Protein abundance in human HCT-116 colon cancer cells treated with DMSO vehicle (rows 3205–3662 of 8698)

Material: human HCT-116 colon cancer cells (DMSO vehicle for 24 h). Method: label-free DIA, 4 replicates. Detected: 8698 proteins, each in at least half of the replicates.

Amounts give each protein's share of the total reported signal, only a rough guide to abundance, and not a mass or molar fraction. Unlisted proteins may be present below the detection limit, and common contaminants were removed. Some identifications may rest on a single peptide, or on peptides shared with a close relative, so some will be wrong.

UBE4B (Ubiquitin conjugation factor E4 B): 27 ppm; HARS2 (Histidine--tRNA ligase, mitochondrial): 27 ppm; CDK5RAP1 (Mitochondrial tRNA methylthiotransferase CDK5RAP1): 27 ppm; GOPC (Golgi-associated PDZ and coiled-coil motif-containing protein): 27 ppm; NDUFA6 (NADH dehydrogenase [ubiquinone] 1 alpha subcomplex subunit 6): 27 ppm; PDF (Peptide deformylase, mitochondrial): 27 ppm; LEMD2 (LEM domain-containing protein 2): 27 ppm; SMARCA2/SMARCA4 (SWI/SNF-related matrix-associated actin-dependent regulator of chromatin subfamily A member 2): 27 ppm; PRKAR2B (cAMP-dependent protein kinase type II-beta regulatory subunit): 27 ppm; MAIP1 (m-AAA protease-interacting protein 1, mitochondrial): 27 ppm; INTS5 (Integrator complex subunit 5): 27 ppm; TACC1/TACC2 (Transforming acidic coiled-coil-containing protein 1): 27 ppm; CNOT4 (CCR4-NOT transcription complex subunit 4): 27 ppm.
ANLN (Anillin): 27 ppm; ATP2B4 (Plasma membrane calcium-transporting ATPase 4): 27 ppm; RPRD2 (Regulation of nuclear pre-mRNA domain-containing protein 2): 27 ppm; KIF1C/KIF1B (Kinesin-like protein KIF1C): 27 ppm; GDAP1 (Ganglioside-induced differentiation-associated protein 1): 27 ppm; ATPAF1 (ATP synthase mitochondrial F1 complex assembly factor 1): 27 ppm; PRKAG1 (5'-AMP-activated protein kinase subunit gamma-1): 27 ppm; TSPY2/TSPY3/TSPY4/… (Testis-specific Y-encoded protein 2): 27 ppm; CTCF (Transcriptional repressor CTCF): 27 ppm; HERC2 (E3 ubiquitin-protein ligase HERC2): 27 ppm; TERF2IP (Telomeric repeat-binding factor 2-interacting protein 1): 27 ppm; UTP23 (rRNA-processing protein UTP23 homolog): 27 ppm; RPTOR (Regulatory-associated protein of mTOR): 27 ppm.
NOM1 (Nucleolar MIF4G domain-containing protein 1): 27 ppm; PPP2R5E (Serine/threonine-protein phosphatase 2A 56 kDa regulatory subunit epsilon isoform): 27 ppm; HIRIP3 (HIRA-interacting protein 3): 27 ppm; DYNLL2 (Dynein light chain 2, cytoplasmic): 27 ppm; NFYC (Nuclear transcription factor Y subunit gamma): 27 ppm; SUGP1 (SURP and G-patch domain-containing protein 1): 27 ppm; ABLIM1 (Actin-binding LIM protein 1): 27 ppm; CHTF18 (Chromosome transmission fidelity protein 18 homolog): 27 ppm; AK6 (Adenylate kinase isoenzyme 6): 27 ppm; NAXD (ATP-dependent (S)-NAD(P)H-hydrate dehydratase): 26 ppm; PIK3C3 (Phosphatidylinositol 3-kinase catalytic subunit type 3): 26 ppm; FNTA (Protein farnesyltransferase/geranylgeranyltransferase type-1 subunit alpha): 26 ppm; MYADM (Myeloid-associated differentiation marker): 26 ppm.
AKAP8L (A-kinase anchor protein 8-like): 26 ppm; MALSU1 (Mitochondrial assembly of ribosomal large subunit protein 1): 26 ppm; SAPCD2 (Suppressor APC domain-containing protein 2): 26 ppm; MTERF3 (Transcription termination factor 3, mitochondrial): 26 ppm; COX7A2L (Cytochrome c oxidase subunit 7A2-like, mitochondrial): 26 ppm; CREB1 (Cyclic AMP-responsive element-binding protein 1): 26 ppm; MRPS25 (Small ribosomal subunit protein mS25): 26 ppm; KAT7 (Histone acetyltransferase KAT7): 26 ppm; H2AC18 (Histone H2A type 2-A): 26 ppm; LCMT1 (Leucine carboxyl methyltransferase 1): 26 ppm; HERC4 (Probable E3 ubiquitin-protein ligase HERC4): 26 ppm; TMEM167A (Protein kish-A): 26 ppm; LYRM7 (Complex III assembly factor LYRM7): 26 ppm.
TOMM20 (Mitochondrial import receptor subunit TOM20 homolog): 26 ppm; ATG7 (Ubiquitin-like modifier-activating enzyme ATG7): 26 ppm; STRN (Striatin): 26 ppm; THEM6 (Protein THEM6): 26 ppm; MRPL55 (Large ribosomal subunit protein mL55): 26 ppm; UQCC6 (Ubiquinol-cytochrome c reductase complex assembly factor 6): 26 ppm; SWAP70 (Switch-associated protein 70): 26 ppm; POLR3G (DNA-directed RNA polymerase III subunit RPC7): 26 ppm; METTL14 (N(6)-adenosine-methyltransferase non-catalytic subunit METTL14): 26 ppm; RMI2 (RecQ-mediated genome instability protein 2): 26 ppm; GTF2H4 (General transcription factor IIH subunit 4): 26 ppm; ATXN2 (Ataxin-2): 26 ppm; CSRP2 (Cysteine and glycine-rich protein 2): 26 ppm.
NAA30 (N-alpha-acetyltransferase 30): 26 ppm; UBR5 (E3 ubiquitin-protein ligase UBR5): 26 ppm; SLC27A4 (Long-chain fatty acid transport protein 4): 26 ppm; CBR4 (3-oxoacyl-[acyl-carrier-protein] reductase): 26 ppm; RPF2 (Ribosome production factor 2 homolog): 26 ppm; ASAH1 (Acid ceramidase): 26 ppm; GRAMD1C (Protein Aster-C): 26 ppm; HMCES (Abasic site processing protein HMCES): 26 ppm; GLUL (Glutamine synthetase): 26 ppm; CNPY3 (Protein canopy homolog 3): 26 ppm; COX7C (Cytochrome c oxidase subunit 7C, mitochondrial): 26 ppm; CWC22 (Pre-mRNA-splicing factor CWC22 homolog): 26 ppm; PARP2 (Poly [ADP-ribose] polymerase 2): 26 ppm.
NUDT9 (ADP-ribose pyrophosphatase, mitochondrial): 26 ppm; THOC3 (THO complex subunit 3): 26 ppm; LSS (Lanosterol synthase): 26 ppm; GPATCH2 (G patch domain-containing protein 2): 26 ppm; RBPJ (Recombining binding protein suppressor of hairless): 26 ppm; NOL9 (Polynucleotide 5'-hydroxyl-kinase NOL9): 26 ppm; GTF3C2 (General transcription factor 3C polypeptide 2): 26 ppm; CHAF1B (Chromatin assembly factor 1 subunit B): 26 ppm; TFCP2/UBP1 (Alpha-globin transcription factor CP2): 26 ppm; KEAP1 (Kelch-like ECH-associated protein 1): 26 ppm; C1orf122 (Uncharacterized protein C1orf122): 26 ppm; ASRGL1 (Isoaspartyl peptidase/L-asparaginase): 26 ppm; HS1BP3 (HCLS1-binding protein 3): 26 ppm.
PRKCD (Protein kinase C delta type): 26 ppm; IFIT5 (Interferon-induced protein with tetratricopeptide repeats 5): 26 ppm; INTS1 (Integrator complex subunit 1): 26 ppm; EML1/EML2 (Echinoderm microtubule-associated protein-like 1): 26 ppm; PACS1 (Phosphofurin acidic cluster sorting protein 1): 26 ppm; YIPF6 (Protein YIPF6): 26 ppm; FN3KRP (Ketosamine-3-kinase): 26 ppm; SLC30A1 (Proton-coupled zinc antiporter SLC30A1): 26 ppm; CSNK1G1/CSNK1G3 (Casein kinase I isoform gamma-1): 26 ppm; ADAM17 (Disintegrin and metalloproteinase domain-containing protein 17): 26 ppm; NLRP7/NLRP2 (NACHT, LRR and PYD domains-containing protein 7): 26 ppm; TIMM9 (Mitochondrial import inner membrane translocase subunit Tim9): 26 ppm; TUBGCP3 (Gamma-tubulin complex component 3): 26 ppm.
VIRMA (Protein virilizer homolog): 26 ppm; SEC63 (Translocation protein SEC63 homolog): 26 ppm; DNAJB12 (DnaJ homolog subfamily B member 12): 26 ppm; KRTCAP2 (Dolichyl-diphosphooligosaccharide--protein glycosyltransferase subunit KCP2): 26 ppm; MLLT1 (Protein ENL): 26 ppm; NAPA (Alpha-soluble NSF attachment protein): 26 ppm; FLYWCH1/FLYWCH2 (FLYWCH-type zinc finger-containing protein 1): 26 ppm; LRCH1 (Leucine-rich repeat and calponin homology domain-containing protein 1): 25 ppm; SCAF11 (Protein SCAF11): 25 ppm; DERA (Deoxyribose-phosphate aldolase): 25 ppm; IVNS1ABP (Influenza virus NS1A-binding protein): 25 ppm; CSNK1G2/CSNK1G1/CSNK1G3 (Casein kinase I isoform gamma-2): 25 ppm; ZNF574 (Zinc finger protein 574): 25 ppm.
PNKP (Bifunctional polynucleotide phosphatase/kinase): 25 ppm; TRNT1 (CCA tRNA nucleotidyltransferase 1, mitochondrial): 25 ppm; GNAI1 (Guanine nucleotide-binding protein G(i) subunit alpha-1): 25 ppm; WDR4 (tRNA (guanine-N(7)-)-methyltransferase non-catalytic subunit WDR4): 25 ppm; UEVLD (Ubiquitin-conjugating enzyme E2 variant 3): 25 ppm; PRCP (Lysosomal Pro-X carboxypeptidase): 25 ppm; CDKAL1 (Threonylcarbamoyladenosine tRNA methylthiotransferase): 25 ppm; ADAM15 (Disintegrin and metalloproteinase domain-containing protein 15): 25 ppm; PAM16 (Mitochondrial import inner membrane translocase subunit TIM16): 25 ppm; MPP2/PALS2 (MAGUK p55 subfamily member 2): 25 ppm; KRI1 (Protein KRI1 homolog): 25 ppm; ASF1A (Histone chaperone ASF1A): 25 ppm; FBXO3 (F-box only protein 3): 25 ppm.
ZNG1B (Zinc-regulated GTPase metalloprotein activator 1B): 25 ppm; TAF6L (TAF6-like RNA polymerase II p300/CBP-associated factor-associated factor 65 kDa subunit 6L): 25 ppm; C5orf22 (UPF0489 protein C5orf22): 25 ppm; TSC22D1 (TSC22 domain family protein 1): 25 ppm; SLC27A2 (Long-chain fatty acid transport protein 2): 25 ppm; WASF2 (Actin-binding protein WASF2): 25 ppm; RTCA (RNA 3'-terminal phosphate cyclase): 25 ppm; RANBP10 (Ran-binding protein 10): 25 ppm; EXOG (Nuclease EXOG, mitochondrial): 25 ppm; VPS18 (Vacuolar protein sorting-associated protein 18 homolog): 25 ppm; MAP4K4/MINK1/TNIK (Mitogen-activated protein kinase kinase kinase kinase 4): 25 ppm; DGLUCY (D-glutamate cyclase, mitochondrial): 25 ppm; ZBTB10 (Zinc finger and BTB domain-containing protein 10): 25 ppm.
STIM1 (Stromal interaction molecule 1): 25 ppm; GTPBP1 (GTP-binding protein 1): 25 ppm; GAN (Gigaxonin): 25 ppm; PDPR (Pyruvate dehydrogenase phosphatase regulatory subunit, mitochondrial): 25 ppm; ALG2 (Alpha-1,3/1,6-mannosyltransferase ALG2): 25 ppm; EMC6 (ER membrane protein complex subunit 6): 25 ppm; CCDC22 (Coiled-coil domain-containing protein 22): 25 ppm; ISCU (Iron-sulfur cluster assembly enzyme ISCU): 25 ppm; CC2D1A (Coiled-coil and C2 domain-containing protein 1A): 25 ppm; UFSP2 (Ufm1-specific protease 2): 25 ppm; TMX4 (Thioredoxin-related transmembrane protein 4): 25 ppm; OSBPL3 (Oxysterol-binding protein-related protein 3): 25 ppm; RNF213 (E3 ubiquitin-protein ligase RNF213): 25 ppm.
METTL3 (N(6)-adenosine-methyltransferase catalytic subunit METTL3): 25 ppm; POLE3 (DNA polymerase epsilon subunit 3): 25 ppm; MGST3 (Glutathione S-transferase 3, mitochondrial): 25 ppm; PMVK (Phosphomevalonate kinase): 25 ppm; CKAP2 (Cytoskeleton-associated protein 2): 25 ppm; GOLPH3 (Golgi phosphoprotein 3): 25 ppm; PALS2 (Protein PALS2): 25 ppm; ZFPL1 (Zinc finger protein-like 1): 25 ppm; POP7 (Ribonuclease P protein subunit p20): 25 ppm; MYO1E (Unconventional myosin-Ie): 25 ppm; STX18 (Syntaxin-18): 25 ppm; ARRB2 (Beta-arrestin-2): 25 ppm; GNPAT (Dihydroxyacetone phosphate acyltransferase): 25 ppm.
SGPP1 (Sphingosine-1-phosphate phosphatase 1): 25 ppm; PARP4 (Protein mono-ADP-ribosyltransferase PARP4): 25 ppm; EML3 (Echinoderm microtubule-associated protein-like 3): 25 ppm; CPVL (Probable serine carboxypeptidase CPVL): 25 ppm; BNIP1 (Vesicle transport protein SEC20): 25 ppm; PDS5B (Sister chromatid cohesion protein PDS5 homolog B): 25 ppm; GRK2 (Beta-adrenergic receptor kinase 1): 25 ppm; FAM114A1 (Protein NOXP20): 25 ppm; MED13L (Mediator of RNA polymerase II transcription subunit 13-like): 25 ppm; ARHGAP17 (Rho GTPase-activating protein 17): 25 ppm; HACL1 (2-hydroxyacyl-CoA lyase 1): 25 ppm; SLC38A5 (Sodium-coupled neutral amino acid transporter 5): 25 ppm; TPMT (Thiopurine S-methyltransferase): 25 ppm.
MBOAT7 (Membrane-bound acylglycerophosphatidylinositol O-acyltransferase MBOAT7): 25 ppm; GUF1 (Translation factor GUF1, mitochondrial): 25 ppm; NQO2 (Ribosyldihydronicotinamide dehydrogenase [quinone]): 25 ppm; COX15 (Heme A synthase COX15): 25 ppm; MZT2B (Mitotic-spindle organizing protein 2B): 25 ppm; RNASET2 (Ribonuclease T2): 25 ppm; ANAPC2 (Anaphase-promoting complex subunit 2): 25 ppm; CYSTM1 (Cysteine-rich and transmembrane domain-containing protein 1): 24 ppm; MUS81 (Structure-specific endonuclease subunit MUS81): 24 ppm; MTIF2 (Translation initiation factor IF-2, mitochondrial): 24 ppm; RAB3GAP1 (Rab3 GTPase-activating protein catalytic subunit): 24 ppm; DAG1 (Dystroglycan 1): 24 ppm; SLC25A32 (Solute carrier family 25 member 32): 24 ppm.
L3MBTL3 (Lethal(3)malignant brain tumor-like protein 3): 24 ppm; PBXIP1 (Pre-B-cell leukemia transcription factor-interacting protein 1): 24 ppm; OSBPL9 (Oxysterol-binding protein-related protein 9): 24 ppm; TIMELESS (Protein timeless homolog): 24 ppm; GOLT1B (Vesicle transport protein GOT1B): 24 ppm; ARHGAP4 (Rho GTPase-activating protein 4): 24 ppm; DCAF8 (DDB1- and CUL4-associated factor 8): 24 ppm; AQR (RNA helicase aquarius): 24 ppm; EHD2 (EH domain-containing protein 2): 24 ppm; COQ8A (Atypical kinase COQ8A, mitochondrial): 24 ppm; SETD7 (Histone-lysine N-methyltransferase SETD7): 24 ppm; UBA5 (Ubiquitin-like modifier-activating enzyme 5): 24 ppm; LRRFIP2 (Leucine-rich repeat flightless-interacting protein 2): 24 ppm.
CHUK (Inhibitor of nuclear factor kappa-B kinase subunit alpha): 24 ppm; CCDC51 (Mitochondrial potassium channel): 24 ppm; SPG21 (Maspardin): 24 ppm; NAPG (Gamma-soluble NSF attachment protein): 24 ppm; GOLGA2 (Golgin subfamily A member 2): 24 ppm; PDRG1 (p53 and DNA damage-regulated protein 1): 24 ppm; HPS3 (BLOC-2 complex member HPS3): 24 ppm; RBMS1 (RNA-binding motif, single-stranded-interacting protein 1): 24 ppm; IGBP1 (Immunoglobulin-binding protein 1): 24 ppm; CRIP2 (Cysteine-rich protein 2): 24 ppm; KDM3B (Lysine-specific demethylase 3B): 24 ppm; PITRM1 (Presequence protease, mitochondrial): 24 ppm; DSCC1 (Sister chromatid cohesion protein DCC1): 24 ppm.
ZC3HC1 (Zinc finger C3HC-type protein 1): 24 ppm; TCAF1 (TRPM8 channel-associated factor 1): 24 ppm; CENATAC (Centrosomal AT-AC splicing factor): 24 ppm; CARMIL2 (Capping protein, Arp2/3 and myosin-I linker protein 2): 24 ppm; DPCD (Protein DPCD): 24 ppm; PPFIA1 (Liprin-alpha-1): 24 ppm; BCL9L (B-cell CLL/lymphoma 9-like protein): 24 ppm; MED20 (Mediator of RNA polymerase II transcription subunit 20): 24 ppm; FBXL18 (F-box/LRR-repeat protein 18): 24 ppm; TPX2 (Targeting protein for Xklp2): 24 ppm; XAB2 (Pre-mRNA-splicing factor SYF1): 24 ppm; WDR70 (WD repeat-containing protein 70): 24 ppm; ESRP2 (Epithelial splicing regulatory protein 2): 24 ppm.
GPKOW (G-patch domain and KOW motifs-containing protein): 24 ppm; BAZ2A (Bromodomain adjacent to zinc finger domain protein 2A): 24 ppm; COA3 (Cytochrome c oxidase assembly factor 3 homolog, mitochondrial): 24 ppm; MAP7D1 (MAP7 domain-containing protein 1): 24 ppm; EXOC5 (Exocyst complex component 5): 24 ppm; GBE1 (1,4-alpha-glucan-branching enzyme): 24 ppm; DNAJC19 (Mitochondrial import inner membrane translocase subunit TIM14): 24 ppm; WDR89 (WD repeat-containing protein 89): 24 ppm; COIL (Coilin): 24 ppm; TACO1 (Translational activator of cytochrome c oxidase 1): 24 ppm; MAN1A1 (Mannosyl-oligosaccharide 1,2-alpha-mannosidase IA): 24 ppm; TRMT61A (tRNA (adenine(58)-N(1))-methyltransferase catalytic subunit TRMT61A): 24 ppm; PTDSS2 (Phosphatidylserine synthase 2): 24 ppm.
SFSWAP (Splicing factor, suppressor of white-apricot homolog): 24 ppm; GIT1 (ARF GTPase-activating protein GIT1): 24 ppm; STXBP1 (Syntaxin-binding protein 1): 24 ppm; POFUT1 (GDP-fucose protein O-fucosyltransferase 1): 24 ppm; ELOF1 (Transcription elongation factor 1 homolog): 24 ppm; ATP6V0A1 (V-type proton ATPase 116 kDa subunit a 1): 24 ppm; USP16 (Ubiquitin carboxyl-terminal hydrolase 16): 24 ppm; SACM1L (Phosphatidylinositol-3-phosphatase SAC1): 24 ppm; SP100/SP140L (Nuclear autoantigen Sp-100): 24 ppm; TRMT6 (tRNA (adenine(58)-N(1))-methyltransferase non-catalytic subunit TRM6): 24 ppm; CDK7 (Cyclin-dependent kinase 7): 24 ppm; MMUT (Methylmalonyl-CoA mutase, mitochondrial): 24 ppm; TMEM259 (Membralin): 24 ppm.
FBXO7 (F-box only protein 7): 24 ppm; RAB31/RAB22A (Ras-related protein Rab-31): 24 ppm; TAF10 (Transcription initiation factor TFIID subunit 10): 24 ppm; IFITM3 (Interferon-induced transmembrane protein 3): 23 ppm; MICU2 (Calcium uptake protein 2, mitochondrial): 23 ppm; CDK6 (Cyclin-dependent kinase 6): 23 ppm; CLASP1 (CLIP-associating protein 1): 23 ppm; GALNT2 (Polypeptide N-acetylgalactosaminyltransferase 2): 23 ppm; SLC39A14 (Metal cation symporter ZIP14): 23 ppm; SURF6 (Surfeit locus protein 6): 23 ppm; KIAA2013 (Uncharacterized protein KIAA2013): 23 ppm; DOCK1 (Dedicator of cytokinesis protein 1): 23 ppm; ELP2 (Elongator complex protein 2): 23 ppm.
DFFB (DNA fragmentation factor subunit beta): 23 ppm; HMBS (Porphobilinogen deaminase): 23 ppm; VPS36 (Vacuolar protein-sorting-associated protein 36): 23 ppm; MAOA (Amine oxidase [flavin-containing] A): 23 ppm; PIP4K2A (Phosphatidylinositol 5-phosphate 4-kinase type-2 alpha): 23 ppm; BDH1 (D-beta-hydroxybutyrate dehydrogenase, mitochondrial): 23 ppm; YJU2 (Splicing factor YJU2): 23 ppm; RBM19 (Probable RNA-binding protein 19): 23 ppm; DCTN3 (Dynactin subunit 3): 23 ppm; DHCR7 (7-dehydrocholesterol reductase): 23 ppm; TOE1 (Target of EGR1 protein 1): 23 ppm; DNMBP (Dynamin-binding protein): 23 ppm; QTRT2 (Queuine tRNA-ribosyltransferase accessory subunit 2): 23 ppm.
SEC61B (Protein transport protein Sec61 subunit beta): 23 ppm; DHRS7 (Dehydrogenase/reductase SDR family member 7): 23 ppm; RBM5 (RNA-binding protein 5): 23 ppm; BCKDHA (2-oxoisovalerate dehydrogenase subunit alpha, mitochondrial): 23 ppm; TRAF6 (TNF receptor-associated factor 6): 23 ppm; HIP1 (Huntingtin-interacting protein 1): 23 ppm; TAP2 (Antigen peptide transporter 2): 23 ppm; CNOT3 (CCR4-NOT transcription complex subunit 3): 23 ppm; PTPRA (Receptor-type tyrosine-protein phosphatase alpha): 23 ppm; CRYZL1 (Quinone oxidoreductase-like protein 1): 23 ppm; TEDC1 (Tubulin epsilon and delta complex protein 1): 23 ppm; SPIN1 (Spindlin-1): 23 ppm; HOOK1 (Protein Hook homolog 1): 23 ppm.
MTOR (Serine/threonine-protein kinase mTOR): 23 ppm; VPS45 (Vacuolar protein sorting-associated protein 45): 23 ppm; HMGN5 (High mobility group nucleosome-binding domain-containing protein 5): 23 ppm; ATP5F1E/ATP5F1EP2 (ATP synthase F(1) complex subunit epsilon, mitochondrial): 23 ppm; ZNF385A (Zinc finger protein 385A): 23 ppm; NDUFB7 (NADH dehydrogenase [ubiquinone] 1 beta subcomplex subunit 7): 23 ppm; RNASEH2A (Ribonuclease H2 subunit A): 23 ppm; ABRAXAS2 (BRISC complex subunit Abraxas 2): 23 ppm; DCTN5 (Dynactin subunit 5): 23 ppm; MED16 (Mediator of RNA polymerase II transcription subunit 16): 23 ppm; SRBD1 (S1 RNA-binding domain-containing protein 1): 23 ppm; NT5DC3 (5'-nucleotidase domain-containing protein 3): 23 ppm; LCLAT1 (Lysocardiolipin acyltransferase 1): 23 ppm.
CHMP6 (Charged multivesicular body protein 6): 23 ppm; RPS6KA5 (Ribosomal protein S6 kinase alpha-5): 23 ppm; DIDO1 (Death-inducer obliterator 1): 23 ppm; KIF20A (Kinesin-like protein KIF20A): 23 ppm; MKRN2 (E3 ubiquitin-protein ligase makorin-2): 23 ppm; CHMP4A (Charged multivesicular body protein 4a): 23 ppm; ZNF185 (Zinc finger protein 185): 23 ppm; PARVB/PARVA (Beta-parvin): 23 ppm; P4HA2 (Prolyl 4-hydroxylase subunit alpha-2): 23 ppm; COX19 (Cytochrome c oxidase assembly protein COX19): 23 ppm; DPH1 (2-(3-amino-3-carboxypropyl)histidine synthase subunit 1): 23 ppm; THOC6 (THO complex subunit 6): 23 ppm; STAG2 (Cohesin subunit SA-2): 23 ppm.
VPS72 (Vacuolar protein sorting-associated protein 72 homolog): 23 ppm; SYNGR1 (Synaptogyrin-1): 23 ppm; NAT14 (Probable N-acetyltransferase 14): 23 ppm; HID1 (Protein HID1): 23 ppm; GABPA (GA-binding protein alpha chain): 23 ppm; FIS1 (Mitochondrial fission 1 protein): 23 ppm; TLE3 (Transducin-like enhancer protein 3): 23 ppm; BRK1 (Protein BRICK1): 23 ppm; NHERF2 (Na(+)/H(+) exchange regulatory cofactor NHE-RF2): 23 ppm; CRELD2 (Protein disulfide isomerase CRELD2): 23 ppm; MDP1 (Magnesium-dependent phosphatase 1): 23 ppm; CYBA (Cytochrome b-245 light chain): 23 ppm; RIOK3 (Serine/threonine-protein kinase RIO3): 23 ppm.
TMEM161A (Transmembrane protein 161A): 23 ppm; SSH3 (Protein phosphatase Slingshot homolog 3): 23 ppm; TIMM10 (Mitochondrial import inner membrane translocase subunit Tim10): 23 ppm; CHURC1 (Protein Churchill): 23 ppm; UBL7 (Ubiquitin-like protein 7): 23 ppm; ERCC2 (General transcription and DNA repair factor IIH helicase subunit XPD): 23 ppm; PTP4A2/PTP4A1 (Protein tyrosine phosphatase type IVA 2): 23 ppm; AHNAK2 (Protein AHNAK2): 23 ppm; DHRS4 (Dehydrogenase/reductase SDR family member 4): 23 ppm; NR2C2AP (Nuclear receptor 2C2-associated protein): 23 ppm; ARMC10 (Armadillo repeat-containing protein 10): 23 ppm; ALKBH5 (RNA demethylase ALKBH5): 23 ppm; NAB1/NAB2 (NGFI-A-binding protein 1): 23 ppm.
TADA3 (Transcriptional adapter 3): 23 ppm; SYVN1 (E3 ubiquitin-protein ligase synoviolin): 23 ppm; PTGES (Prostaglandin E synthase): 22 ppm; IKBKB (Inhibitor of nuclear factor kappa-B kinase subunit beta): 22 ppm; CDK13/CDK12 (Cyclin-dependent kinase 13): 22 ppm; BICD2 (Protein bicaudal D homolog 2): 22 ppm; RAB11FIP1 (Rab11 family-interacting protein 1): 22 ppm; XRN1 (5'-3' exoribonuclease 1): 22 ppm; EHMT2 (Histone-lysine N-methyltransferase EHMT2): 22 ppm; TAF2 (Transcription initiation factor TFIID subunit 2): 22 ppm; UBE2B (Ubiquitin-conjugating enzyme E2 B): 22 ppm; SYNRG (Synergin gamma): 22 ppm; IMPACT (Protein IMPACT): 22 ppm.
IST1 (IST1 homolog): 22 ppm; LEO1 (RNA polymerase-associated protein LEO1): 22 ppm; MAP3K2 (Mitogen-activated protein kinase kinase kinase 2): 22 ppm; IRAK1 (Interleukin-1 receptor-associated kinase 1): 22 ppm; LIMD1 (LIM domain-containing protein 1): 22 ppm; SLC44A2 (Choline transporter-like protein 2): 22 ppm; LEMD3 (Inner nuclear membrane protein Man1): 22 ppm; ABCB7 (Iron-sulfur clusters transporter ABCB7, mitochondrial): 22 ppm; ALG11 (GDP-Man:Man(3)GlcNAc(2)-PP-Dol alpha-1,2-mannosyltransferase): 22 ppm; RNF141 (RING finger protein 141): 22 ppm; LPCAT1 (Lysophosphatidylcholine acyltransferase 1): 22 ppm; MAGT1 (Dolichyl-diphosphooligosaccharide--protein glycosyltransferase subunit MAGT1): 22 ppm; PTPN6 (Tyrosine-protein phosphatase non-receptor type 6): 22 ppm.
TBK1 (Serine/threonine-protein kinase TBK1): 22 ppm; INTS9 (Integrator complex subunit 9): 22 ppm; CHAMP1 (Chromosome alignment-maintaining phosphoprotein 1): 22 ppm; ATOX1 (Copper transport protein ATOX1): 22 ppm; MINDY3 (Ubiquitin carboxyl-terminal hydrolase MINDY-3): 22 ppm; SPAST (Spastin): 22 ppm; MIEF1 (Mitochondrial ribosome and complex I assembly factor AltMIEF1): 22 ppm; POLR2J (DNA-directed RNA polymerase II subunit RPB11-a): 22 ppm; MAN2A1 (Alpha-mannosidase 2): 22 ppm; KCTD5 (BTB/POZ domain-containing protein KCTD5): 22 ppm; SURF2 (Surfeit locus protein 2): 22 ppm; DCAF16 (DDB1- and CUL4-associated factor 16): 22 ppm; BCL2L12 (Bcl-2-like protein 12): 22 ppm.
BUB1B (Mitotic checkpoint serine/threonine-protein kinase BUB1 beta): 22 ppm; IRGQ (Immunity-related GTPase family Q protein): 22 ppm; RNF31 (E3 ubiquitin-protein ligase RNF31): 22 ppm; CLN6 (Ceroid-lipofuscinosis neuronal protein 6): 22 ppm; C17orf75 (Protein Njmu-R1): 22 ppm; MTA3 (Metastasis-associated protein MTA3): 22 ppm; NCAPD3 (Condensin-2 complex subunit D3): 22 ppm; HIKESHI (Protein Hikeshi): 22 ppm; USP47 (Ubiquitin carboxyl-terminal hydrolase 47): 22 ppm; PFKFB2/PFKFB3/PFKFB4 (6-phosphofructo-2-kinase/fructose-2,6-bisphosphatase 2): 22 ppm; EHMT1 (Histone-lysine N-methyltransferase EHMT1): 22 ppm; EMC8 (ER membrane protein complex subunit 8): 22 ppm; STRIP1 (Striatin-interacting protein 1): 22 ppm.
RAD54B (DNA repair and recombination protein RAD54B): 22 ppm; KTN1 (Kinectin): 22 ppm; RACGAP1 (Rac GTPase-activating protein 1): 22 ppm; TEX10 (Testis-expressed protein 10): 22 ppm; DPH2 (2-(3-amino-3-carboxypropyl)histidine synthase subunit 2): 22 ppm; RIC8A (Chaperone Ric-8A): 22 ppm; NUCKS1 (Nuclear ubiquitous casein and cyclin-dependent kinase substrate 1): 22 ppm; RCC1L (RCC1-like G exchanging factor-like protein): 22 ppm; ELMO3 (Engulfment and cell motility protein 3): 22 ppm; SLC27A3 (Long-chain fatty acid transport protein 3): 22 ppm; SCPEP1 (Retinoid-inducible serine carboxypeptidase): 22 ppm; LNPEP (Leucyl-cystinyl aminopeptidase): 22 ppm; FAM241B (Protein FAM241B): 22 ppm.
TRAPPC1 (Trafficking protein particle complex subunit 1): 22 ppm; LZIC (Protein LZIC): 22 ppm; SLC23A3 (Solute carrier family 23 member 3): 22 ppm; BABAM2 (BRISC and BRCA1-A complex member 2): 22 ppm; MED1 (Mediator of RNA polymerase II transcription subunit 1): 22 ppm; MRFAP1 (MORF4 family-associated protein 1): 22 ppm; INCENP (Inner centromere protein): 22 ppm; LRCH3 (DISP complex protein LRCH3): 22 ppm; LSM14B (Protein LSM14 homolog B): 22 ppm; TOLLIP (Toll-interacting protein): 22 ppm; ARGLU1 (Arginine and glutamate-rich protein 1): 22 ppm; KAT8 (Histone acetyltransferase KAT8): 22 ppm; NCDN (Neurochondrin): 22 ppm.
ARRB1 (Beta-arrestin-1): 22 ppm; TRIAP1 (TP53-regulated inhibitor of apoptosis 1): 22 ppm; SPDL1 (Protein Spindly): 22 ppm; GTF2E2 (Transcription initiation factor IIE subunit beta): 22 ppm; FOSL1 (Fos-related antigen 1): 22 ppm; MPC2 (Mitochondrial pyruvate carrier 2): 22 ppm; RXRB (Retinoic acid receptor RXR-beta): 22 ppm; GGA3/GGA2/GGA1 (ADP-ribosylation factor-binding protein GGA3): 22 ppm; MRPL51 (Large ribosomal subunit protein mL51): 21 ppm; AMDHD2 (N-acetylglucosamine-6-phosphate deacetylase): 21 ppm; ANK3 (Ankyrin-3): 21 ppm; NEDD1 (Protein NEDD1): 21 ppm; ID1 (DNA-binding protein inhibitor ID-1): 21 ppm.
CRYBG1 (Beta/gamma crystallin domain-containing protein 1): 21 ppm; COG7 (Conserved oligomeric Golgi complex subunit 7): 21 ppm; TRIM65 (E3 ubiquitin-protein ligase TRIM65): 21 ppm; EFL1 (Elongation factor-like GTPase 1): 21 ppm; STK10 (Serine/threonine-protein kinase 10): 21 ppm; CC2D1B (Coiled-coil and C2 domain-containing protein 1B): 21 ppm; SPATA20 (Spermatogenesis-associated protein 20): 21 ppm; YIPF4 (Protein YIPF4): 21 ppm; KDM2A (Lysine-specific demethylase 2A): 21 ppm; INTS11 (Integrator complex subunit 11): 21 ppm; SMG9 (Nonsense-mediated mRNA decay factor SMG9): 21 ppm; LSM1 (U6 snRNA-associated Sm-like protein LSm1): 21 ppm; NUDT16/NUDT16L1 (U8 snoRNA-decapping enzyme): 21 ppm.
SCAF1 (Splicing factor, arginine/serine-rich 19): 21 ppm; LAMTOR3 (Ragulator complex protein LAMTOR3): 21 ppm; OTUD4 (OTU domain-containing protein 4): 21 ppm.